# Cricetulus griseus I79_019613 Dynactin subunit 1

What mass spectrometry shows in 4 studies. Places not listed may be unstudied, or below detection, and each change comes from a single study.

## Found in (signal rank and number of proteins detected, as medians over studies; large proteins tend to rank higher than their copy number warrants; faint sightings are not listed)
CHO-K1 cells | no. 1700 of 4400 (3 studies, 1500 to 1900)
CHO-K1GS cells | no. 2900 of 4700 (1 study)

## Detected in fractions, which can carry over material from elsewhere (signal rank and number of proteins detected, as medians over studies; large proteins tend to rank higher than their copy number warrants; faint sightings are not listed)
CHO cells, subcellular fractions pooled | no. 1200 of 4600 (1 study)